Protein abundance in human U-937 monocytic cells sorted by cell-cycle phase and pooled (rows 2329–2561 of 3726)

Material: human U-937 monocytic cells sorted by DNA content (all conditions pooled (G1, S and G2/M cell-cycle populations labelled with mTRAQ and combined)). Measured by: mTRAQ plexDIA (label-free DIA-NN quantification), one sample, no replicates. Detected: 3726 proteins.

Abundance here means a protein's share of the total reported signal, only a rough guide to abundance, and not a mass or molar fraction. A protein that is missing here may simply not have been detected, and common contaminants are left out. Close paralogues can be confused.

ASF1B (Histone chaperone ASF1B): 44 ppm; GABARAP (Gamma-aminobutyric acid receptor-associated protein): 44 ppm; DCK (Deoxycytidine kinase): 44 ppm; ARHGAP25 (Rho GTPase-activating protein 25): 44 ppm; LARP4B (La-related protein 4B): 44 ppm; USP39 (Ubiquitin carboxyl-terminal hydrolase 39): 44 ppm; HCK (Tyrosine-protein kinase HCK): 44 ppm; NDUFA8 (NADH dehydrogenase [ubiquinone] 1 alpha subcomplex subunit 8): 43 ppm; FANCI (Fanconi anemia group I protein): 43 ppm; MAP7D1 (MAP7 domain-containing protein 1): 43 ppm; AAGAB (Alpha- and gamma-adaptin-binding protein p34): 43 ppm; CST3 (Cystatin-C): 43 ppm; SCPEP1 (Retinoid-inducible serine carboxypeptidase): 43 ppm; WDR44 (WD repeat-containing protein 44): 43 ppm; GMPPA (Mannose-1-phosphate guanylyltransferase regulatory subunit alpha): 43 ppm; PRC1 (Protein regulator of cytokinesis 1): 43 ppm; PRRC2C (Protein PRRC2C): 43 ppm; CMSS1 (Protein CMSS1): 43 ppm; MTCH2 (Mitochondrial carrier homolog 2): 43 ppm; NCOR1 (Nuclear receptor corepressor 1): 43 ppm; TNFAIP8 (Tumor necrosis factor alpha-induced protein 8): 43 ppm; ATP6V1G1 (V-type proton ATPase subunit G 1): 43 ppm; NCBP2 (Nuclear cap-binding protein subunit 2): 43 ppm; SIRT6 (NAD-dependent protein deacylase sirtuin-6): 43 ppm.
PHF8 (Histone lysine demethylase PHF8): 43 ppm; PAPOLA (Poly(A) polymerase alpha): 43 ppm; SLC4A1AP (Kanadaptin): 42 ppm; PSMD9 (26S proteasome non-ATPase regulatory subunit 9): 42 ppm; PEF1 (Peflin): 42 ppm; NDUFS4 (NADH dehydrogenase [ubiquinone] iron-sulfur protein 4, mitochondrial): 42 ppm; MVD (Diphosphomevalonate decarboxylase): 42 ppm; POLA1 (DNA polymerase alpha catalytic subunit): 42 ppm; RWDD1 (RWD domain-containing protein 1): 42 ppm; CENPE (Centromere-associated protein E): 42 ppm; MRPL20 (Large ribosomal subunit protein bL20m): 42 ppm; PTPN1 (Tyrosine-protein phosphatase non-receptor type 1): 42 ppm; MRPS23 (Small ribosomal subunit protein mS23): 42 ppm; CLASP2 (CLIP-associating protein 2): 42 ppm; ROCK1 (Rho-associated protein kinase 1): 42 ppm; KHDC4 (KH homology domain-containing protein 4): 42 ppm; SEPTIN6 (Septin-6): 42 ppm; GNL1 (Guanine nucleotide-binding protein-like 1): 42 ppm; CHURC1 (Protein Churchill): 42 ppm; DPF2 (Zinc finger protein ubi-d4): 42 ppm; NOL3 (Nucleolar protein 3): 42 ppm; ZC3H18 (Zinc finger CCCH domain-containing protein 18): 42 ppm; LGALS7 (Galectin-7): 42 ppm; TCERG1 (Transcription elongation regulator 1): 42 ppm.
PNPO (Pyridoxine-5'-phosphate oxidase): 42 ppm; RNF113A (E3 ubiquitin-protein ligase RNF113A): 42 ppm; MRPS22 (Small ribosomal subunit protein mS22): 42 ppm; MCEMP1 (Mast cell-expressed membrane protein 1): 41 ppm; ALG5 (Dolichyl-phosphate beta-glucosyltransferase): 41 ppm; AURKA (Aurora kinase A): 41 ppm; RBX1 (E3 ubiquitin-protein ligase RBX1): 41 ppm; RIPOR1 (Rho family-interacting cell polarization regulator 1): 41 ppm; NUDCD2 (NudC domain-containing protein 2): 41 ppm; PPP3CA (Protein phosphatase 3 catalytic subunit alpha): 41 ppm; REEP6 (Receptor expression-enhancing protein 6): 41 ppm; ZC3HAV1 (Zinc finger CCCH-type antiviral protein 1): 41 ppm; PIH1D1 (PIH1 domain-containing protein 1): 41 ppm; MCFD2 (Multiple coagulation factor deficiency protein 2): 41 ppm; CDK9 (Cyclin-dependent kinase 9): 41 ppm; MRPL37 (Large ribosomal subunit protein mL37): 41 ppm; FADS2 (Acyl-CoA 6-desaturase): 41 ppm; RRP15 (RRP15-like protein): 41 ppm; TEX264 (Testis-expressed protein 264): 41 ppm; CUL2 (Cullin-2): 41 ppm; PTMS (Parathymosin): 41 ppm; CWF19L1 (CWF19-like protein 1): 41 ppm; EEA1 (Early endosome antigen 1): 41 ppm; RIC8A (Chaperone Ric-8A): 40 ppm.
NOL9 (Polynucleotide 5'-hydroxyl-kinase NOL9): 40 ppm; TMX3 (Protein disulfide-isomerase TMX3): 40 ppm; BIN2 (Bridging integrator 2): 40 ppm; TIMM10 (Mitochondrial import inner membrane translocase subunit Tim10): 40 ppm; EP300/CREBBP (Histone acetyltransferase p300): 40 ppm; CLPTM1 (Putative lipid scramblase CLPTM1): 40 ppm; FDFT1 (Squalene synthase): 40 ppm; WDFY1 (WD repeat and FYVE domain-containing protein 1): 40 ppm; CDC40 (Pre-mRNA-processing factor 17): 40 ppm; SEPHS2 (Selenide, water dikinase 2): 40 ppm; BRK1 (Protein BRICK1): 40 ppm; APBB1IP (Amyloid beta A4 precursor protein-binding family B member 1-interacting protein): 40 ppm; GNL2 (Nucleolar GTP-binding protein 2): 40 ppm; CGGBP1 (CGG triplet repeat-binding protein 1): 40 ppm; P4HA1 (Prolyl 4-hydroxylase subunit alpha-1): 40 ppm; PPIL4 (Peptidyl-prolyl cis-trans isomerase-like 4): 40 ppm; GPS1 (COP9 signalosome complex subunit 1): 40 ppm; ZMYM3 (Zinc finger MYM-type protein 3): 40 ppm; ZNRD2 (Protein ZNRD2): 40 ppm; RAB3GAP1 (Rab3 GTPase-activating protein catalytic subunit): 40 ppm; SCARB2 (Lysosome membrane protein 2): 40 ppm; TELO2 (Telomere length regulation protein TEL2 homolog): 40 ppm; GINS3 (DNA replication complex GINS protein PSF3): 40 ppm; DPM1 (Dolichol-phosphate mannosyltransferase subunit 1): 40 ppm.
MTHFD2 (Bifunctional methylenetetrahydrofolate dehydrogenase/cyclohydrolase, mitochondrial): 40 ppm; ESS2 (Splicing factor ESS-2 homolog): 40 ppm; ARMT1 (Damage-control phosphatase ARMT1): 39 ppm; MCMBP (Mini-chromosome maintenance complex-binding protein): 39 ppm; BCL10 (B-cell lymphoma/leukemia 10): 39 ppm; CPSF2 (Cleavage and polyadenylation specificity factor subunit 2): 39 ppm; TAX1BP1 (Tax1-binding protein 1): 39 ppm; TXLNG (Gamma-taxilin): 39 ppm; MRPL24 (Large ribosomal subunit protein uL24m): 39 ppm; CCNL2 (Cyclin-L2): 39 ppm; NCDN (Neurochondrin): 39 ppm; RB1 (Retinoblastoma-associated protein): 39 ppm; VPS25 (Vacuolar protein-sorting-associated protein 25): 39 ppm; MRPL45 (Large ribosomal subunit protein mL45): 39 ppm; MYG1 (MYG1 exonuclease): 39 ppm; CWC22 (Pre-mRNA-splicing factor CWC22 homolog): 39 ppm; CTCF (Transcriptional repressor CTCF): 39 ppm; GAS7 (Growth arrest-specific protein 7): 39 ppm; TPSB2/TPSAB1 (Tryptase beta-2): 39 ppm; KIF13A (Kinesin-like protein KIF13A): 39 ppm; MCEE (Methylmalonyl-CoA epimerase, mitochondrial): 39 ppm; VAMP3 (Vesicle-associated membrane protein 3): 39 ppm; GAMT (Guanidinoacetate N-methyltransferase): 39 ppm; CEBPZ (CCAAT/enhancer-binding protein zeta): 39 ppm.
LGALS9 (Galectin-9): 39 ppm; TRIM26 (Tripartite motif-containing protein 26): 39 ppm; DHX16 (Pre-mRNA-splicing factor ATP-dependent RNA helicase DHX16): 39 ppm; PPP2R5C/PPP2R5D (Serine/threonine-protein phosphatase 2A 56 kDa regulatory subunit gamma isoform): 39 ppm; SDHA (Succinate dehydrogenase [ubiquinone] flavoprotein subunit, mitochondrial): 39 ppm; SHOC2 (Leucine-rich repeat protein SHOC-2): 39 ppm; AHCTF1 (Protein ELYS): 39 ppm; CMAS (N-acylneuraminate cytidylyltransferase): 39 ppm; GLG1 (Golgi apparatus protein 1): 39 ppm; KNSTRN (Small kinetochore-associated protein): 39 ppm; DHPS (Deoxyhypusine synthase): 39 ppm; SRA1 (Steroid receptor RNA activator 1): 39 ppm; TAB1 (TGF-beta-activated kinase 1 and MAP3K7-binding protein 1): 39 ppm; EPB41 (Protein 4.1): 38 ppm; GPSM3 (G-protein-signaling modulator 3): 38 ppm; CIAO2B (Cytosolic iron-sulfur assembly component 2B): 38 ppm; PRCC (Proline-rich protein PRCC): 38 ppm; EXOSC8 (Exosome complex component RRP43): 38 ppm; NXN (Nucleoredoxin): 38 ppm; MCCC2 (Methylcrotonoyl-CoA carboxylase beta chain, mitochondrial): 38 ppm; SSNA1 (Microtubule nucleation factor SSNA1): 38 ppm; PPP1R2 (Protein phosphatase inhibitor 2): 38 ppm; NUP155 (Nuclear pore complex protein Nup155): 38 ppm; EXOSC6 (Exosome complex component MTR3): 38 ppm.
CLASP1 (CLIP-associating protein 1): 38 ppm; HELLS (Lymphoid-specific helicase): 38 ppm; PUM1 (Pumilio homolog 1): 38 ppm; SNTB1 (Beta-1-syntrophin): 38 ppm; TBCB (Tubulin-folding cofactor B): 38 ppm; PHPT1 (14 kDa phosphohistidine phosphatase): 38 ppm; ATRX (Transcriptional regulator ATRX): 38 ppm; STK17B (Serine/threonine-protein kinase 17B): 38 ppm; MRPL43 (Large ribosomal subunit protein mL43): 38 ppm; CPT1A (Carnitine O-palmitoyltransferase 1, liver isoform): 38 ppm; HAUS3 (HAUS augmin-like complex subunit 3): 38 ppm; PIK3R1 (Phosphatidylinositol 3-kinase regulatory subunit alpha): 38 ppm; MED12 (Mediator of RNA polymerase II transcription subunit 12): 38 ppm; UBAP2 (Ubiquitin-associated protein 2): 38 ppm; EXOSC9 (Exosome complex component RRP45): 38 ppm; SUMO3 (Small ubiquitin-related modifier 3): 38 ppm; USP11 (Ubiquitin carboxyl-terminal hydrolase 11): 38 ppm; SLC25A13 (Electrogenic aspartate/glutamate antiporter SLC25A13, mitochondrial): 38 ppm; MRPL48 (Large ribosomal subunit protein mL48): 37 ppm; DHX8 (ATP-dependent RNA helicase DHX8): 37 ppm; ITGA6 (Integrin alpha-6): 37 ppm; ACSL3 (Fatty acid CoA ligase Acsl3): 37 ppm; GBF1 (Golgi-specific brefeldin A-resistance guanine nucleotide exchange factor 1): 37 ppm; KYAT3 (Kynurenine--oxoglutarate transaminase 3): 37 ppm.
BRD3 (Bromodomain-containing protein 3): 37 ppm; AP1S2 (AP-1 complex subunit sigma-2): 37 ppm; WDR43 (WD repeat-containing protein 43): 37 ppm; RHEB (GTP-binding protein Rheb): 37 ppm; SPPL2A (Signal peptide peptidase-like 2A): 37 ppm; DLG3 (Disks large homolog 3): 37 ppm; TIMMDC1 (Complex I assembly factor TIMMDC1, mitochondrial): 37 ppm; RFK (Riboflavin kinase): 37 ppm; UTP6 (U3 small nucleolar RNA-associated protein 6 homolog): 37 ppm; TRAF3IP3 (TRAF3-interacting JNK-activating modulator): 37 ppm; SURF4 (Surfeit locus protein 4): 37 ppm; FN3KRP (Ketosamine-3-kinase): 37 ppm; ACTL6A (Actin-like protein 6A): 37 ppm; YLPM1 (YLP motif-containing protein 1): 37 ppm; FRG1 (Protein FRG1): 37 ppm; INTS9 (Integrator complex subunit 9): 37 ppm; STK39 (STE20/SPS1-related proline-alanine-rich protein kinase): 37 ppm; GNG12 (Guanine nucleotide-binding protein G(I)/G(S)/G(O) subunit gamma-12): 37 ppm; MRPL41 (Large ribosomal subunit protein mL41): 37 ppm; TOE1 (Target of EGR1 protein 1): 37 ppm; POLD2 (DNA polymerase delta subunit 2): 36 ppm; NBEAL2 (Neurobeachin-like protein 2): 36 ppm; MIA3 (Transport and Golgi organization protein 1 homolog): 36 ppm; TUT4 (Terminal uridylyltransferase 4): 36 ppm.
ADRM1 (Proteasomal ubiquitin receptor ADRM1): 36 ppm; UROD (Uroporphyrinogen decarboxylase): 36 ppm; ASDURF (ASNSD1 upstream open reading frame protein): 36 ppm; UBE2D2 (Ubiquitin-conjugating enzyme E2 D2): 36 ppm; ZNF787 (Zinc finger protein 787): 36 ppm; ELF1 (ETS-related transcription factor Elf-1): 36 ppm; NKRF (NF-kappa-B-repressing factor): 36 ppm; FYTTD1 (UAP56-interacting factor): 36 ppm; ARL2BP (ADP-ribosylation factor-like protein 2-binding protein): 36 ppm; DCAF7 (DDB1- and CUL4-associated factor 7): 36 ppm; VAC14 (Protein VAC14 homolog): 36 ppm; MORC3 (MORC family CW-type zinc finger protein 3): 36 ppm; CNOT1 (CCR4-NOT transcription complex subunit 1): 36 ppm; ARSB (Arylsulfatase B): 36 ppm; UBE2G2 (Ubiquitin-conjugating enzyme E2 G2): 36 ppm; SGTB (Small glutamine-rich tetratricopeptide repeat-containing protein beta): 36 ppm; H1-3 (Histone H1.3): 36 ppm; PML (Protein PML): 36 ppm; MRE11 (Double-strand break repair protein MRE11): 35 ppm; COIL (Coilin): 35 ppm; CPD (Carboxypeptidase D): 35 ppm; SKIC3 (Superkiller complex protein 3): 35 ppm; CPSF3 (Cleavage and polyadenylation specificity factor subunit 3): 35 ppm; LAT2 (Linker for activation of T-cells family member 2): 35 ppm.
TRMT61B (tRNA (adenine(58)-N(1))-methyltransferase, mitochondrial): 35 ppm; YARS2 (Tyrosine--tRNA ligase, mitochondrial): 35 ppm; DGKA (Diacylglycerol kinase alpha): 35 ppm; PLBD2 (Putative phospholipase B-like 2): 35 ppm; CPSF4 (Cleavage and polyadenylation specificity factor subunit 4): 35 ppm; SPAG7 (Sperm-associated antigen 7): 35 ppm; TRIAP1 (TP53-regulated inhibitor of apoptosis 1): 35 ppm; ANLN (Anillin): 35 ppm; HLA-C (HLA class I histocompatibility antigen, C alpha chain): 35 ppm; NRAS (GTPase NRas): 35 ppm; UBA6 (Ubiquitin-like modifier-activating enzyme 6): 35 ppm; PXN (Paxillin): 35 ppm; BCKDHA (2-oxoisovalerate dehydrogenase subunit alpha, mitochondrial): 35 ppm; ATP2B4 (Plasma membrane calcium-transporting ATPase 4): 35 ppm; SREK1 (Splicing regulatory glutamine/lysine-rich protein 1): 35 ppm; PEX3 (Peroxisomal biogenesis factor 3): 35 ppm; TRAPPC8 (Trafficking protein particle complex subunit 8): 35 ppm.